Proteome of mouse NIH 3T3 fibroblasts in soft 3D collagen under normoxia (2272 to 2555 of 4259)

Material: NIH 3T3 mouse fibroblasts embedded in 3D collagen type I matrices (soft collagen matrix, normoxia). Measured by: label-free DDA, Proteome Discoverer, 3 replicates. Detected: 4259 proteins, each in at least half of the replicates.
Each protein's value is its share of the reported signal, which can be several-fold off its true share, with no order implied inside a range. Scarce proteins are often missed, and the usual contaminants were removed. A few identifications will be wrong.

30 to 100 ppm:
• Abcf3
• Abhd12
• Abr
• Afap1
• Atg7
• Bad
• Birc6
• Bnip1
• Brwd1
• Bsg
• Cbx1
• Cdc40
• Cdc73
• Cdk11b
• Cers2
• Clasp1
• Cmas
• Cnpy4
• Copz1
• Cox7a2l
• Creld2
• Csnk1d
• Ctcf
• Cybc1
• Ddx3y
• Ddx47
• Denr
• Derl1
• Dhrs1
• Dnajc25
• Edf1
• Eif2b5
• Enpp3
• Fam98a
• Gatd1
• Gbp2
• Grhpr
• Gtpbp1
• Hs2st1
• Ifi211
• Igbp1
• Irf2bp2
• Isyna1
• Kif2a
• Krr1
• Lims1
• Lztfl1
• Map6
• Mecp2
• Mecr
• Mgst1
• Mphosph10
• Mpp1
• Mrpl22
• Mrpl28
• Mrpl37
• Mrpl45
• Mrps5
• Mtatp8
• Ndufaf7
• Nhlrc2
• Nol10
• Npm3
• Npr2
• Oxsr1
• Pbdc1
• Pdia5
• Pex14
• Pgm3
• Pmm2
• Pogz
• Polr2h
• Ppp4r3a
• Ppp6c
• Preb
• Prune1
• Prune2
• Psmd10
• Pum2
• Rab35
• Rabep2
• RO60
• Seh1l
• Snf8
• Snx27
• Sra1
• Tanc1
• Tfip11
• Tm9sf4
• Tma7
• Ttyh3
• Tyms
• Ufc1
• Usp39
• Usp4
• Vps26c
• Wdr3
• Ythdc1

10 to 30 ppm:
• Acox3
• Acsl4
• Add3
• Adpgk
• Alg5
• Aox3
• Ap3s1
• Aqr
• Arfgef1
• Armc6
• Arxes2
• Asah1
• Ascc3
• Atrx
• Bag1
• Bpnt1
• Brox
• Camta1
• Cbfb
• Cbr4
• Ccdc12
• Ccdc86
• Cdc23
• Cox15
• Cox6a1
• Cwc22
• Dcn
• Ddx41
• Dhps
• Dnaja3
• Dock9
• Dpf2
• Dpp9
• Drg1
• Dus3l
• Dvl2
• Ebp
• Elavl2
• Elmo2
• Emg1
• Eno2
• Erap1
• Ermp1
• Exoc2
• Exosc9
• Fam210a
• Fkbp8
• Fmnl3
• Gamt
• Gcc1
• Get4
• Gipc1
• Glipr2
• Glmn
• Gnpnat1
• Hars2
• Iah1
• Ilkap
• Ipo11
• Isoc1
• Kat7
• L3hypdh
• Lamtor3
• Lancl1
• Larp4
• Lig3
• Lrrfip1
• Lsm12
• Lyrm4
• Mapk9
• Mbd3
• Mia3
• Mix23
• Mmgt1
• Mrpl11
• Mrps10
• Mrps6
• Mtco1
• Mtmr2
• Nab2
• Ncaph
• Ncbp1
• Ncbp2
• Ncstn
• Ndufa9
• Ndufb10
• Ndufv1
• Nedd8
• Nemf
• Nfu1
• Nhp2
• Nipsnap3b
• Nol9
• Nop10
• Nop14
• Nop53
• Nsrp1
• Nsun4
• Nudcd2
• Nudt5
• Nup35
• Ogfr
• Otulin
• Oxa1l
• Palm
• Pam16
• Pdcl3
• Pde12
• Pea15
• Pgs1
• Pigk
• Plcb3
• Plscr1
• Pmvk
• Poglut2
• Ppat
• Ppm1b
• Ppp2r5c
• Ppp6r1
• Ppp6r3
• Prcp
• Prkcb
• Prl2c2
• Ptpn2
• Ptrh2
• Pus1
• Pwp1
• Pxn
• Rab11fip5
• Rab4b
• Rab5b
• Rabep1
• Rbm19
• Rbm34
• Rbm42
• Rhot1
• Rmdn1
• Rpap3
• Rpia
• Rtf1
• Scd2
• Scfd2
• Scyl1
• Sdf4
• Sdhd
• Sec13
• Sec24a
• Sel1l
• Setd7
• Sin3a
• Skic2
• Slu7
• Smyd5
• Snx18
• Sparc
• Spats2
• Sqle
• Srp14
• Ssr3
• Stat5a
• Stau1
• Stn1
• Strn
• Tatdn1
• Tial1
• Timm13
• Timm23
• Timm9
• Tmem245
• Trappc12
• Trim47
• Ttc27
• Uap1
• Uba3
• Ube2v2
• Ubr7
• Usp10
• Utp6
• Vps26b
• Wasf2
• Wdfy1
• Wdr46
• Xpo4
• Xpo7
• Yme1l1
• Zranb2